**Q84X68 Flagella membrane glycoprotein 1B, Chlamydomonas reinhardtii**

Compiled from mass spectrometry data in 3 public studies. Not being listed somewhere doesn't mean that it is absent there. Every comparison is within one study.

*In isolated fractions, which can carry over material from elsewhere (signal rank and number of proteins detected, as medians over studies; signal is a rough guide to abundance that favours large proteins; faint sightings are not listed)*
- flagella, membrane and matrix: no. 1 of 560 (1 study)
- cultured cells, culture medium: no. 10 of 690 (1 study)

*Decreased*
- 0.2 M NaCl for 18 h vs time-matched control without added NaCl [cultures of Chlamydomonas reinhardtii low-starch strain CC-4325 sta1-1 grown in TAP medium]: 1.6x (n=2)